## Homo sapiens KIF18A (Kinesin-like protein KIF18A) [Q8NI77]

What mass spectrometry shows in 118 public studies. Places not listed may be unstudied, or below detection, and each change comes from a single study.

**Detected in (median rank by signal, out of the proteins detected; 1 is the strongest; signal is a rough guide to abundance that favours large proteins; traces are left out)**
OE33 cells: no. 140 of 3700 (1 study)
QH cells: no. 190 of 3500 (1 study)
decidua: no. 860 of 1900 (1 study)
D283 Med cells: no. 2700 of 9600 (1 study)
OCI-Ly1 cells: no. 2700 of 7900 (1 study)
MAST109 cells: no. 2800 of 8700 (1 study)
Mast97 cells: no. 2900 of 8700 (1 study)
A673 cells: no. 2500 of 6300 (1 study)
KCNR cells: no. 3200 of 8700 (1 study)
embryoid bodies: no. 3600 of 9500 (1 study)
blastocyst: no. 3100 of 5800 (1 study)
OVCAR-8 cells: no. 3300 of 6600 (1 study)
T-ALL cells: no. 3800 of 7500 (1 study)
SNU-C5 cells (Homo sapiens with Escherichia coli): no. 4200 of 9100 (1 study)
HT-29 cells: no. 3800 of 7100 (2 studies, 3000 to 4600)
SNU-C5 cells: no. 4100 of 8000 (1 study)
MDA-MB-231-LM2 cells: no. 3400 of 5600 (1 study)
RKO cells: no. 3900 of 7000 (1 study)
Flp-In T-REx 293 cells: no. 4200 of 8300 (1 study)
HEK293T cells: no. 4100 of 7800 (5 studies, 2700 to 6300)
fibroblasts (Homo sapiens with Human betaherpesvirus 5): no. 4200 of 6900 (1 study)
Jurkat cells: no. 4600 of 8400 (2 studies, 3200 to 6100)
prostate cancer cells: no. 5000 of 9600 (1 study)
A375 cells: no. 4500 of 7900 (2 studies, 3000 to 6000)
TIG-3 cells: no. 4200 of 6700 (1 study)
HaCaT cells (Homo sapiens with Human alphaherpesvirus 1): no. 4200 of 6600 (1 study)
K562 cells: no. 4500 of 7100 (3 studies, 4500 to 5200)
HCT116 cells: no. 5000 of 8300 (7 studies, 3300 to 6000)
MDA-MB-468 cells: no. 4500 of 6700 (3 studies, 3500 to 5600)
mesangial cells: no. 4600 of 6800 (1 study)
HAP1 cells: no. 4900 of 7700 (2 studies, 4000 to 5700)
LM2 cells: no. 4800 of 7400 (1 study)
cancer cell lines: no. 4700 of 6900 (2 studies, 4400 to 5100)
SNU-423 cells: no. 4600 of 6600 (1 study)
NALM-6 cells: no. 5100 of 8100 (1 study)
BLM cells: no. 5000 of 7700 (1 study)
A549 cells: no. 5000 of 7600 (4 studies, 4400 to 6600)
SUM159PT cells: no. 4900 of 7200 (1 study)
HaCaT cells: no. 5200 of 8100 (2 studies, 3900 to 6500)
PANC-1 cells: no. 5100 of 7800 (1 study)
MM.1S cells: no. 5300 of 8300 (1 study)
1321N1 cells: no. 6100 of 11000 (1 study)
KBM-7 cells: no. 5100 of 7500 (1 study)
KYSE-270 cells: no. 5400 of 8300 (1 study)
SU.86.86 cells: no. 5300 of 7900 (1 study)
COR-L24 cells: no. 5500 of 8500 (1 study)
U2OS cells: no. 5500 of 8300 (2 studies, 5000 to 6000)
HepG2 cells: no. 5500 of 8200 (1 study)
HT-1080 cells: no. 5700 of 8900 (1 study)
MDA-MB-231 cells: no. 5400 of 7900 (4 studies, 3700 to 6700)
SW480 cells: no. 5400 of 7900 (3 studies, 3900 to 5700)
HEK293 cells: no. 5900 of 8900 (3 studies, 3700 to 7100)
Huh7 cells: no. 5900 of 8700 (4 studies, 3700 to 6600)
LS180 cells: no. 6600 of 11000 (1 study)
SH-SY5Y cells: no. 6200 of 9400 (3 studies, 2800 to 6300)

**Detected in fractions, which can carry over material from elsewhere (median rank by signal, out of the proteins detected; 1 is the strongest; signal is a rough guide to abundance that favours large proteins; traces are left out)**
Huh7 cells, nucleus: no. 1100 of 4200 (1 study)

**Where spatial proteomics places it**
nucleus: NCI-H1568 cells, NCI-H1975 cells, NCI-H2009 cells, Flp-In 293 cells, HEK293 cells
high-density nucleosol, including ribosome: HCC827 cells, MCF7 cells, NCI-H322 cells, U251 cells

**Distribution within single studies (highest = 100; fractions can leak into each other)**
SUM149PT cells 100, BT-20 cells 77, HCC1143 cells 60, CAL-51 cells 59, down to MCF7 cells 40

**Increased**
vemurafenib (24 h) vs untreated — human A375 melanoma cells — 1.6× (n=3)
EBV infection (2 days) vs uninfected — primary B cells isolated from human peripheral blood and cultured — 2× (n=3)
EBV infection (4 days) vs uninfected — primary B cells isolated from human peripheral blood and cultured — 13× (n=3)
EBV infection (7 days) vs uninfected — primary B cells isolated from human peripheral blood and cultured — 11× (n=3)
EBV infection (14 days) vs uninfected — primary B cells isolated from human peripheral blood and cultured — 10× (n=3)
EBV infection (28 days) vs uninfected — primary B cells isolated from human peripheral blood and cultured — 9.8× (n=3)
CB039 (24 h) vs DMSO — human HCT-116 colon cancer cells — 2.1× (n=4)
MLN4924 (2 µM, 24 h) vs DMSO — human HEK293T cells — 1.9× (n=3)
MLN4924 vs DMSO in complete medium — human HEK293T cells — 1.7× (n=4)
6 h (S phase) vs 0 h after release from palbociclib arrest — human hTERT-RPE-1 cells synchronised with palbociclib — 1.4× (n=2)
10 h (G2) vs 0 h after release from palbociclib arrest — human hTERT-RPE-1 cells synchronised with palbociclib — 1.6× (n=2)
15 h (M/early G1) vs 0 h after release from palbociclib arrest — human hTERT-RPE-1 cells synchronised with palbociclib — 2× (n=2)
8 uM Bortezomib (4 h) vs untreated, proliferative cells — human IMR90 lung fibroblasts — 1.7× (n=4)
8 uM Bortezomib (4 h) vs untreated, senescent cells — human IMR90 lung fibroblasts — 1.9× (n=4)
squamous cell carcinoma vs adenocarcinoma — early-stage non-small cell lung cancer tumours — 1.6× (n=32)
large cell neuroendocrine carcinoma vs adenocarcinoma — early-stage non-small cell lung cancer tumours — 2.8× (n=10)
TGF-β1 (10 days) vs untreated — human MCF10A cells — 1.4× (n=2)
talazoparib (50 nM, 48 h) vs DMSO — human MEL202 uveal melanoma cells with SF3B1 R625G mutation — 2.2× (n=3)
wheldone (1 µM, 24 h) vs DMSO — human OV81.2 ovarian cancer cells — 1.6× (n=3)
wheldone (1 µM, 24 h) vs DMSO — human OVCAR3 ovarian cancer cells — 1.6× (n=3)
JNJ-64619178 plus indisulam (96 h) vs DMSO — human PSN1 pancreatic cancer cells — 1.8× (n=8)
temozolomide for 6 days vs untreated — human U251 glioblastoma cells under continuous temozolomide treatment — 1.7× (n=5)
temozolomide for 21 days vs untreated — human U251 glioblastoma cells under continuous temozolomide treatment — 1.5× (n=5)
olaparib vs DMSO, both ARH3 knockout with 90 min H2O2 — chromatin fraction of human U2OS ARH3 knockout cells — 1.9× (n=4)

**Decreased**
6 Gy irradiation (48 h) vs untreated, in PBRM1 knockout cells — human 1BR3-hTERT immortalized fibroblasts — 2.6× (n=2)
gefitinib (24 h) vs untreated, both with control siRNA — human A431 epidermoid carcinoma cells — 1.4× (n=3)
gefitinib (48 h) vs untreated, both with control siRNA — human A431 epidermoid carcinoma cells — 1.6× (n=3)
FBL knockdown vs scrambled control, 96 h — cultured human cells — 1.6× (n=3)
embryoid body differentiation vs undifferentiated stem cells — embryoid bodies differentiated from human HS980 embryonic stem cells vs human HS980 embryonic stem cells — 1.9× (n=3)
5 µM FRB56 vs untreated — patient-derived GNS166 glioma stem cells cultured as adherent neural stem cell cultures — quantified only in Control (n=4)
gefitinib-resistant HCC827/GR vs parental HCC827 — human HCC827 lung adenocarcinoma cells — quantified only in HCC827 parental (n=3)
BI03058451 (1 µM, 24 h) vs DMSO — human HEK293 cells — 1.5× (n=3)
cycloheximide (100 µg/ml, 24 h) vs DMSO — human HEK293 cells — 1.7× (n=3)
CC-885 (1 µM, 24 h) vs DMSO — human HEK293 cells — 1.6× (n=3)
PHD2 and GSTP1 double knockout vs control — human HT29 colorectal cancer cells — 2.3× (n=3)
replicative senescent vs proliferative — NP-40-insoluble fraction of human IMR90 lung fibroblasts — 2.2× (n=4)
replicative senescent vs proliferative, both ATP-supplemented — NP-40-insoluble fraction of human IMR90 lung fibroblasts — 2.6× (n=4)
Inflachromene (5 days) vs untreated — proliferative early-passage human IMR90 lung fibroblasts — quantified only in untreated (n=3)
DMAG-17 (3 days) vs untreated — proliferative early-passage human IMR90 lung fibroblasts — quantified only in untreated (n=3)
serum starvation (0.01% FBS, 1 day) vs complete medium — proliferative early-passage human IMR90 lung fibroblasts — quantified only in untreated (n=3)
replicative senescence vs proliferative — human IMR90 lung fibroblasts — 1.7× (n=4)
replicative senescence vs proliferative, both treated with 8 uM Bortezomib for 4 h — human IMR90 lung fibroblasts — 1.5× (n=4)
induced hepatocytes vs iPSCs, both control — induced hepatocytes differentiated from human iPSCs in culture vs human induced pluripotent stem cells — quantified only in iPSC control (n=5)
day 2 vs day 0 of neuronal differentiation — H9 human embryonic stem cells differentiating into induced neurons by NGN2 induction — 1.4× (n=2)
day 4 vs day 0 of neuronal differentiation — H9 human embryonic stem cells differentiating into induced neurons by NGN2 induction — 3× (n=2)
day 6 vs day 0 of neuronal differentiation — H9 human embryonic stem cells differentiating into induced neurons by NGN2 induction — 2.4× (n=2)
day 8 vs day 0 of neuronal differentiation — H9 human embryonic stem cells differentiating into induced neurons by NGN2 induction — 3.9× (n=2); this study has 2 more such comparisons
day 7 of neuronal induction vs undifferentiated iPSCs — human iPSC-derived cells carrying doxycycline-inducible NGN2, cultured feeder-free — quantified only in iPSC (n=3)
day 14 of neuronal induction vs undifferentiated iPSCs — human iPSC-derived cells carrying doxycycline-inducible NGN2, cultured feeder-free — quantified only in iPSC (n=3)
day 60 vs day 5 of maturation, cTnC D65A mutant — human iPSC-derived cardiomyocytes — quantified only in D65A day 5 (n=3)
day 3 of neuronal differentiation vs undifferentiated iPSCs — human KOLF2.1J iPSCs differentiated into neurons in culture — 2.6× (n=5)
day 21 of neuronal differentiation vs undifferentiated iPSCs — human KOLF2.1J iPSCs differentiated into neurons in culture — 110× (n=5)
day 4 of differentiation vs day 0 iPSCs — human Ff-I01 iPSCs differentiated into hepatocyte-like cells in 2D culture — 3× (n=2)
day 7 of differentiation vs day 0 iPSCs — human Ff-I01 iPSCs differentiated into hepatocyte-like cells in 2D culture — 1.5× (n=3)
day 11 of differentiation vs day 0 iPSCs — human Ff-I01 iPSCs differentiated into hepatocyte-like cells in 2D culture — 3.6× (n=3)
day 13 of differentiation vs day 0 iPSCs — human Ff-I01 iPSCs differentiated into hepatocyte-like cells in 2D culture — 8.9× (n=3); this study has 2 more such comparisons
pitavastatin (24 h) vs DMSO, in LacZ-expressing cells — chronically BRAF-inhibitor adapted human K029A melanoma cells — 1.6× (n=3)
MALAT1 knockdown vs negative control — human LM3 hepatocellular carcinoma cells — quantified only in control (n=3)
10 nM R1881 vs ethanol vehicle — human LNCaP cells grown in charcoal-stripped serum medium — quantified only in vehicle (n=3)
palbociclib (7 days) vs DMSO, in serum-containing medium — human MDA-MB-231 breast cancer cells — 2.1× (n=2)
palbociclib (7 days) vs DMSO, serum-free medium for the last 24 h — human MDA-MB-231 breast cancer cells — 1.9× (n=3)
palbociclib (24 h) vs DMSO — human MM.1S multiple myeloma cells — 2× (n=2)
YKL-06-102 (24 h) vs DMSO — human MM.1S multiple myeloma cells — 1.8× (n=2)
doxycycline-induced CDS2 knockout vs DMSO vehicle — human OMM2.5 uveal melanoma cells expressing Cas9 with a doxycycline-inducible CDS2 sgRNA — 3.1× (n=3)
RMC-7977 (24 h) vs DMSO — human PANC-1 pancreatic cancer cells — 1.9× (n=3)
RMC-7977 (168 h) vs DMSO — human PANC-1 pancreatic cancer cells — 2× (n=3)
day 59 duct-like organoids vs day 13 pancreatic progenitors — pancreatic cells differentiated in vitro from human embryonic stem cell line HUES8 — 2× (n=3)
5 uM brequinar (24 h) vs DMSO — human PaTu-8988T pancreatic cancer cells — 1.5× (n=3)
differentiation for 10 days vs undifferentiated, wild type — human SH-SY5Y neuroblastoma cells — quantified only in WT undifferentiated (n=3)
Sertoli cell only syndrome vs obstructive azoospermia with normal spermatogenesis — formalin-fixed paraffin-embedded testis biopsies from men with azoospermia — 1.8× (n=9)

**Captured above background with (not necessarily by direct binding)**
anti-IGF2BP3 pull-down vs control IgG, DMSO vehicle — anti-IGF2BP3 or control IgG immunoprecipitates from human HCT116 cells — quantified only in IGF2BP3 DMSO (n=3)
anti-IGF2BP3 pull-down vs control IgG, tunicamycin — anti-IGF2BP3 or control IgG immunoprecipitates from human HCT116 cells — quantified only in IGF2BP3 tunicamycin (n=3)
anti-IGF2BP3 pull-down with RNase wash vs control IgG, DMSO vehicle — anti-IGF2BP3 or control IgG immunoprecipitates from human HCT116 cells — quantified only in IGF2BP3 DMSO RNase (n=3)
PP1alpha pull-down vs GFP alone — Strep-Tactin pull-downs from human HEK293 Flp-In T-REx cells stably expressing Strep-HA tagged bait proteins — quantified only in PP1alpha bait (n=3)
BirA*-LSD1 pull-down vs BirA*-NLS — streptavidin pull-downs from human HEK293T cells transiently expressing BirA* fusion proteins — 4.5× (n=3)
TurboID-PML wild type vs TurboID alone — streptavidin pull-downs from human U2OS cell lines stably expressing TurboID constructs — quantified only in PML WT (n=3)
TurboID-PML 3MAS mutant vs TurboID alone — streptavidin pull-downs from human U2OS cell lines stably expressing TurboID constructs — quantified only in PML 3MAS (n=3)
TurboID-PML wild type vs TurboID alone, both with arsenic trioxide — streptavidin pull-downs from human U2OS cell lines stably expressing TurboID constructs — quantified only in PML WT ATO (n=3)

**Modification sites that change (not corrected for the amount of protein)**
S674 phosphorylation (Q8NI77): vvDD-IL2 vaccinia virus infection vs mock — human PANC-1 pancreatic carcinoma cells — 1.4× lower (n=4)
S674 phosphorylation (Q8NI77): DYRK1A(WT)-SFB overexpression vs parental — human RPE-1 retinal pigment epithelial cells — 2.3× lower (n=4)
S674 phosphorylation (Q8NI77): kinase-dead DYRK1A(K188R)-SFB vs wild-type DYRK1A-SFB overexpression — human RPE-1 retinal pigment epithelial cells — 3.8× higher (n=4)
S684 phosphorylation (Q8NI77): 10 µM ALGERNON (72 h) vs untreated — human U251 glioblastoma cells — 1.7× higher (n=4)
S687 phosphorylation (Q8NI77): brigatinib (2.5 µM, 24 h) vs untreated — human OVCAR-8 ovarian cancer cells — 1.7× higher (n=3)
S695 phosphorylation (Q8NI77): RICTOR shRNA vs scrambled shRNA, both not irradiated — human ACHN kidney cancer cells with RICTOR shRNA vs human ACHN kidney cancer cells with scrambled shRNA — 4.4× lower (n=4)
S695 phosphorylation (Q8NI77): cisplatin for 24 h vs untreated, V5 control cells — human OVCAR5 ovarian cancer cells — 2.1× higher (n=4)
S695 phosphorylation (Q8NI77): cisplatin for 24 h vs untreated, V5-CT45 cells — human OVCAR5 ovarian cancer cells — 2.4× higher (n=4)
T681 and/or S684 phosphorylation (Q8NI77): LB-100 (4 µM, 12 h) vs untreated — human SW-480 colorectal adenocarcinoma cells — 1.8× higher (n=4)
T706 phosphorylation (Q8NI77): HBSS starvation (1 h) vs fed DMEM — human A549 cells — 1.9× lower (n=6)